## Calcium-binding tyrosine phosphorylation-regulated protein (CABYR) in Homo sapiens

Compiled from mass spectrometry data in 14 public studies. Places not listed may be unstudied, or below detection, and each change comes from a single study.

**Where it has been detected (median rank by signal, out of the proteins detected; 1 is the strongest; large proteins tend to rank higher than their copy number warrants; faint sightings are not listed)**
sperm	#65 of 2600 (9 studies, middle half 54 to 110)
semen	#450 of 780 (1 study)
testis	#1400 of 5700 (1 study)

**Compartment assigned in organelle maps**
mitochondrial matrix (UniProt gives cytoplasm and cytoskeleton)	HEK293 cells

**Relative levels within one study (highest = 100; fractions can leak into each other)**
HCC2157 cells 100, HCC1937 cells 52, BT-549 cells 40, HCC1599 cells 35, down to SUM185PE cells 22

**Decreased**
PRLX-93936 (500 nM, 10 h) vs DMSO, in human PANC-1 pancreatic cancer cells: 1.7x (n=3)